== CPT2 (Carnitine O-palmitoyltransferase 2, mitochondrial) in Macaca fascicularis ==

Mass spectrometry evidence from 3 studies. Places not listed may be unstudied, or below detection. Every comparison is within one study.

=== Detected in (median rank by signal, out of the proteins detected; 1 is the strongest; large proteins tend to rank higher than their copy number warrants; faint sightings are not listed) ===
* liver  #590 of 4300 (1 study)
* sperm  #360 of 1500 (1 study)
* spinal cord  #1200 of 5200 (1 study)
* cerebral cortex  #1800 of 5300 (1 study)